Caenorhabditis elegans Nucleolar complex protein 3 homolog (C37H5.5)

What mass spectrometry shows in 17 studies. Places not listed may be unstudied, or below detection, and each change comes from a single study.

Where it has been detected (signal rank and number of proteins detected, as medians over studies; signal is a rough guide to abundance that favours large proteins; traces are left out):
gonad — no. 770 of 2500 (1 study)
young adult — no. 2100 of 5200 (2 studies, 2000 to 2200)
gravid adult — no. 1700 of 3400 (1 study)
whole animal — no. 2200 of 5500 (2 studies, 2200 to 2300)
whole body — no. 2500 of 5300 (4 studies, 2300 to 3400)
L4 larva — no. 2900 of 6000 (1 study)
whole organism — no. 3000 of 5100 (3 studies, 2900 to 3700)

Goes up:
whole adult Caenorhabditis elegans worms fed E. coli HT115 | ncl-1 RNAi vs control RNAi at adult day 2 | 1.8× (n=5)
whole adult Caenorhabditis elegans worms fed E. coli HT115 | ncl-1 RNAi vs control RNAi at adult day 6 | 2.2× (n=5)
whole adult Caenorhabditis elegans worms fed E. coli HT115 | ncl-1 RNAi vs control RNAi at adult day 12 | 2.9× (n=5)

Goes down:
insoluble protein aggregates from Caenorhabditis elegans | day 6 vs day 0, wild type | 2.2× (n=3)
whole adult Caenorhabditis elegans worms fed E. coli HT115 | adult day 12 vs adult day 2, both control RNAi | 2× (n=5)

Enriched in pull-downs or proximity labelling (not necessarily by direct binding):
oligo(dT) pull-downs from young adult vhl-1(ok161) mutant Caenorhabditis elegans worms | UV-crosslinked vs non-crosslinked oligo(dT) capture, vhl-1(ok161) mutant | 12× (n=2)
streptavidin pull-downs from young adult Caenorhabditis elegans with transgenes expressed in body wall muscle | UNC-45-miniTurbo proximity labelling vs UNC-45-FLAG negative control | quantified only in UNC-45 miniTurbo (n=5)

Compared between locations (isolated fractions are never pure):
Caenorhabditis elegans | gonad vs intestine, single-worm tissue | quantified only in gonad, 1 worm (n=6)
Caenorhabditis elegans | gonad vs intestine, tissue pooled from five worms | 28× higher (n=4)

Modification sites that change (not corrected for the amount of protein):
S166 phosphorylation (P91136): L1 larvae of Caenorhabditis elegans | daf-15 knockdown vs control | 2.1× lower (n=10)